Title: TCDM_00158 (6-phosphogluconate dehydrogenase, decarboxylating), Trypanosoma cruzi [V5C2V4]

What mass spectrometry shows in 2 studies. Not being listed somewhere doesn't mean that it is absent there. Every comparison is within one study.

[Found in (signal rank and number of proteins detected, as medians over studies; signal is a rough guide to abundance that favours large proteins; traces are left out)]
  cultured cells (Trypanosoma cruzi with Rattus norvegicus)	#64 of 3100 (1 study)
  cultured cells	#110 of 3400 (2 studies, 97 to 120)

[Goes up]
  metacyclic trypomastigotes vs epimastigotes — Trypanosoma cruzi Sylvio X10 metacyclic trypomastigotes purified from culture vs Trypanosoma cruzi Sylvio X10 epimastigotes from axenic culture — 2.2-fold (n=4)
  amastigotes vs epimastigotes — Trypanosoma cruzi Sylvio X10 amastigotes purified from infected H9-C2 cardiomyocyte cultures vs Trypanosoma cruzi Sylvio X10 epimastigotes from axenic culture — 1.4-fold (n=4)